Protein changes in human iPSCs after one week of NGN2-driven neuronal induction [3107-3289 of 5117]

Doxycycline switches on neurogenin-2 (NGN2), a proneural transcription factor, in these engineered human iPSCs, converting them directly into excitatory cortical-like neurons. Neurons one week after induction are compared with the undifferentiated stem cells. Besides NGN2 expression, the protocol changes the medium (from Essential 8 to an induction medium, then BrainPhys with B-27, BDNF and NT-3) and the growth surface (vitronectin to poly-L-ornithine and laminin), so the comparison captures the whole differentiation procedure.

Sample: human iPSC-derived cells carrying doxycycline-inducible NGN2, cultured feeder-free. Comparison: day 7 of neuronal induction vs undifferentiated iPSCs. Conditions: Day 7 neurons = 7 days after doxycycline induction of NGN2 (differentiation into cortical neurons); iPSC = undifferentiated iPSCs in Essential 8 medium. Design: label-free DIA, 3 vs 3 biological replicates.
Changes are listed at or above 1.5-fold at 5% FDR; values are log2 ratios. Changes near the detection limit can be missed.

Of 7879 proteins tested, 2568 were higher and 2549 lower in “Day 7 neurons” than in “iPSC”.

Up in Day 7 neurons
- SOS1 [Q07889]: +1.3, 3/3 agree
- USP12 [O75317]: +1.3, 3/3 agree
- ADK [P55263]: +1.3, 3/3 agree
- IDH3G [P51553]: +1.3, 3/3 agree
- ARVCF [O00192]: +1.3, 3/3 agree
- ANXA5 [P08758]: +1.3, 3/3 agree
- PIN1 [Q13526]: +1.3, 3/3 agree
- PNMA1 [Q8ND90]: +1.3, 3/3 agree
- SEPTIN6 [Q14141]: +1.3, 3/3 agree
- VPS8 [Q8N3P4]: +1.3, 3/3 agree
- TMED4 [Q7Z7H5]: +1.3, 3/3 agree
- NDUFS7 [O75251]: +1.3, 3/3 agree
- MAGED4 [Q96JG8]: +1.3, 3/3 agree
- RAPGEF2 [Q9Y4G8]: +1.3, 3/3 agree
- PJA2 [O43164]: +1.3, 3/3 agree
- UBTD2 [Q8WUN7]: +1.3, 3/3 agree
- AARSD1 [Q9BTE6]: +1.3, 3/3 agree
- TMEM30A [Q9NV96]: +1.3, 3/3 agree
- ERCC6 [Q03468]: +1.3, 3/3 agree
- EPHB1 [P54762]: +1.3, 3/3 agree
- CLN5 [O75503]: +1.3, 3/3 agree
- SERPINB1 [P30740]: +1.3, 3/3 agree
- USP47 [Q96K76]: +1.3, 3/3 agree
- UBXN6 [Q9BZV1]: +1.3, 3/3 agree
- PCCA [P05165]: +1.3, 3/3 agree
- TMEM200A [Q86VY9]: +1.3, 3/3 agree
- RAB39A [Q14964]: +1.3, 3/3 agree
- MTHFR [P42898]: +1.3, 3/3 agree
- PLEKHJ1 [Q9NW61]: +1.3, 3/3 agree
- PCDHB2 [Q9Y5E7]: +1.3, 3/3 agree
- ZNF618 [Q5T7W0]: +1.3, 3/3 agree
- RAPGEF1 [Q13905]: +1.3, 3/3 agree
- NHEJ1 [Q9H9Q4]: +1.3, 3/3 agree
- KGD4 [P82909]: +1.3, 3/3 agree
- RBBP9 [O75884]: +1.3, 3/3 agree
- MIEN1 [Q9BRT3]: +1.3, 3/3 agree
- GGPS1 [O95749]: +1.3, 3/3 agree
- EPHX2 [P34913]: +1.3, 3/3 agree
- PTP4A3 [O75365]: +1.3, 3/3 agree
- PPP1R2 [P41236]: +1.2, 3/3 agree
- KIF1A [Q12756]: +1.2, 3/3 agree
- MTRES1 [Q9P0P8]: +1.2, 3/3 agree
- MCOLN1 [Q9GZU1]: +1.2, 2/2 agree
- HYI [Q5T013]: +1.2, 3/3 agree
- GOLGA3 [Q08378]: +1.2, 3/3 agree
- FLYWCH2 [Q96CP2]: +1.2, 3/3 agree
- RBFOX2 [O43251]: +1.2, 3/3 agree
- NCOA2 [Q15596]: +1.2, 3/3 agree
- RELCH [Q9P260]: +1.2, 3/3 agree
- JAM3 [Q9BX67]: +1.2, 3/3 agree
- ABL2 [P42684]: +1.2, 3/3 agree
- PPP1R37 [O75864]: +1.2, 3/3 agree
- SEL1L [Q9UBV2]: +1.2, 3/3 agree
- FAM107B [Q9H098]: +1.2, 3/3 agree
- CEP97 [Q8IW35]: +1.2, 3/3 agree
- ACTBL2 [Q562R1]: +1.2, 3/3 agree
- NKIRAS2 [Q9NYR9]: +1.2, 3/3 agree
- FMC1 [Q96HJ9]: +1.2, 3/3 agree
- CNGA3 [Q16281]: +1.2, 3/3 agree
- COL6A1 [P12109]: +1.2, 3/3 agree
- ABCD1 [P33897]: +1.2, 3/3 agree
- RGL2 [O15211]: +1.2, 3/3 agree
- RBSN [Q9H1K0]: +1.2, 3/3 agree
- WNK2 [Q9Y3S1]: +1.2, 3/3 agree
- HOMEZ [Q8IX15]: +1.2, 3/3 agree
- FBXL4 [Q9UKA2]: +1.2, 3/3 agree
- BAZ2B [Q9UIF8]: +1.2, 3/3 agree
- ADGRL2 [O95490]: +1.2, 3/3 agree
- MVK [Q03426]: +1.2, 3/3 agree
- ANK3 [Q12955]: +1.2, 3/3 agree
- GGH [Q92820]: +1.2, 3/3 agree
- RETREG2 [Q8NC44]: +1.2, 3/3 agree
- DGKE [P52429]: +1.2, 2/2 agree
- PLEKHA1 [Q9HB21]: +1.2, 3/3 agree
- NFKBIL1 [Q9UBC1]: +1.2, 3/3 agree
- RALGAPB [Q86X10]: +1.2, 3/3 agree
- ARB2A [Q8WUF8]: +1.2, 3/3 agree
- PAXX [Q9BUH6]: +1.2, 3/3 agree
- HACD3 [Q9P035]: +1.2, 3/3 agree
- IL1RAP [Q9NPH3]: +1.2, 3/3 agree
- EXOC3 [O60645]: +1.2, 3/3 agree
- ARHGEF12 [Q9NZN5]: +1.2, 3/3 agree
- ANKFY1 [Q9P2R3]: +1.2, 3/3 agree
- EIF4G3 [O43432]: +1.2, 3/3 agree
- BRAF [P15056]: +1.2, 3/3 agree
- RAB2A [P61019]: +1.2, 3/3 agree
- ERLEC1 [Q96DZ1]: +1.2, 3/3 agree
- COMMD8 [Q9NX08]: +1.2, 3/3 agree
- SLC25A35 [Q3KQZ1]: +1.2, 3/3 agree
- TRA2A [Q13595]: +1.2, 3/3 agree
- EXOC4 [Q96A65]: +1.2, 3/3 agree
- HK1 [P19367]: +1.2, 3/3 agree

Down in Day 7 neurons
- BRD4 [O60885]: -1.1, 3/3 agree
- ANXA4 [P09525]: -1.1, 3/3 agree
- GALNT1 [Q10472]: -1.1, 3/3 agree
- DIDO1 [Q9BTC0]: -1.1, 3/3 agree
- RPL22 [P35268]: -1.1, 3/3 agree
- DDX49 [Q9Y6V7]: -1.1, 3/3 agree
- TFDP1 [Q14186]: -1.1, 3/3 agree
- EXOSC6 [Q5RKV6]: -1.1, 3/3 agree
- NFRKB [Q6P4R8]: -1.1, 3/3 agree
- THUMPD3 [Q9BV44]: -1.1, 3/3 agree
- IBTK [Q9P2D0]: -1.1, 3/3 agree
- SLTM [Q9NWH9]: -1.1, 3/3 agree
- PLEC [Q15149]: -1.1, 3/3 agree
- EXOSC10 [Q01780]: -1.1, 3/3 agree
- PDZD4 [Q76G19]: -1.1, 2/2 agree
- MAN1A1 [P33908]: -1.1, 2/2 agree
- DZIP3 [Q86Y13]: -1.1, 3/3 agree
- CDK5RAP2 [Q96SN8]: -1.1, 3/3 agree
- UNC119B [A6NIH7]: -1.1, 3/3 agree
- PPIL2 [Q13356]: -1.1, 3/3 agree
- TMTC3 [Q6ZXV5]: -1.1, 3/3 agree
- TCEAL4 [Q96EI5]: -1.1, 3/3 agree
- CBR1 [P16152]: -1.1, 3/3 agree
- METTL21A [Q8WXB1]: -1.1, 3/3 agree
- HMGXB4 [Q9UGU5]: -1.1, 2/2 agree
- ITGA5 [P08648]: -1.1, 3/3 agree
- CEP350 [Q5VT06]: -1.1, 3/3 agree
- ADSS2 [P30520]: -1.1, 3/3 agree
- NFYA [P23511]: -1.1, 3/3 agree
- LIMS1 [P48059]: -1.1, 3/3 agree
- METTL17 [Q9H7H0]: -1.1, 3/3 agree
- RRP9 [O43818]: -1.1, 3/3 agree
- WDR46 [O15213]: -1.1, 3/3 agree
- ARHGAP12 [Q8IWW6]: -1.1, 3/3 agree
- WDCP [Q9H6R7]: -1.1, 3/3 agree
- CAPRIN1 [Q14444]: -1.1, 3/3 agree
- NAA50 [Q9GZZ1]: -1.1, 3/3 agree
- ACTR5 [Q9H9F9]: -1.1, 3/3 agree
- RPS19BP1 [Q86WX3]: -1.1, 3/3 agree
- ORMDL1 [Q9P0S3]: -1.1, 3/3 agree
- HYAL2 [Q12891]: -1.1, 2/2 agree
- PUS7 [Q96PZ0]: -1.1, 3/3 agree
- CPOX [P36551]: -1.1, 3/3 agree
- PDP2 [Q9P2J9]: -1.1, 2/2 agree
- YY1 [P25490]: -1.1, 3/3 agree
- GRB10 [Q13322]: -1.1, 3/3 agree
- MIX23 [Q4VC31]: -1.1, 3/3 agree
- NAT10 [Q9H0A0]: -1.1, 3/3 agree
- POLR1D [P0DPB6]: -1.1, 3/3 agree
- CDK12 [Q9NYV4]: -1.1, 3/3 agree
- EIF4E2 [O60573]: -1.1, 3/3 agree
- ABCE1 [P61221]: -1.1, 3/3 agree
- UBE2A [P49459]: -1.1, 3/3 agree
- FAM120A [Q9NZB2]: -1.1, 3/3 agree
- HSD17B4 [P51659]: -1.1, 3/3 agree
- GEMIN6 [Q8WXD5]: -1.1, 3/3 agree
- GEMIN7 [Q9H840]: -1.1, 3/3 agree
- PDSS1 [Q5T2R2]: -1.1, 2/2 agree
- POLR2L [P62875]: -1.1, 3/3 agree
- GEMIN5 [Q8TEQ6]: -1.1, 3/3 agree
- HMGCS1 [Q01581]: -1.1, 3/3 agree
- ECI2 [O75521]: -1.1, 3/3 agree
- SDE2 [Q6IQ49]: -1.1, 3/3 agree
- BDP1 [A6H8Y1]: -1.1, 2/2 agree
- ARID2 [Q68CP9]: -1.1, 3/3 agree
- IMPACT [Q9P2X3]: -1.1, 3/3 agree
- S100A11 [P31949]: -1.1, 3/3 agree
- AATF [Q9NY61]: -1.1, 3/3 agree
- CARMIL1 [Q5VZK9]: -1.1, 3/3 agree
- CHD1L [Q86WJ1]: -1.1, 3/3 agree
- KIRREL1 [Q96J84]: -1.1, 3/3 agree
- KDM3A [Q9Y4C1]: -1.1, 3/3 agree
- NECTIN1 [Q15223]: -1.1, 3/3 agree
- CUX1 [P39880]: -1.1, 3/3 agree
- TXNDC12 [O95881]: -1.1, 3/3 agree
- SLC4A7 [Q9Y6M7]: -1.1, 3/3 agree
- RPLP0 [P05388]: -1.1, 3/3 agree
- DDX55 [Q8NHQ9]: -1.1, 3/3 agree
- STAU1 [O95793]: -1.1, 3/3 agree
- SAFB2 [Q14151]: -1.1, 3/3 agree
- TYW1 [Q9NV66]: -1.1, 3/3 agree
- PSME3IP1 [Q9GZU8]: -1.1, 3/3 agree
- MTG1 [Q9BT17]: -1.1, 3/3 agree
- SART1 [O43290]: -1.1, 3/3 agree
- CSE1L [P55060]: -1.1, 3/3 agree
- DAZAP1 [Q96EP5]: -1.1, 3/3 agree
- RPS6KA1 [Q15418]: -1.1, 3/3 agree
- REEP4 [Q9H6H4]: -1.1, 3/3 agree
- SNX5 [Q9Y5X3]: -1.1, 3/3 agree
- OGFOD3 [Q6PK18]: -1.1, 3/3 agree
- RPS6 [P62753]: -1.1, 3/3 agree